# NDUFV2 Uncharacterized protein in Cavia porcellus [A0A286XUE4]

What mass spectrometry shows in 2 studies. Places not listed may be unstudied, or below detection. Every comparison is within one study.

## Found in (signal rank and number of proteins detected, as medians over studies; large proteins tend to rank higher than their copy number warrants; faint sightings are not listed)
retina | rank 1300 of 6600 (1 study)
cochlea | rank 600 of 1300 (1 study)
sclera | rank 1500 of 6100 (1 study)
choroid | rank 1600 of 6700 (1 study)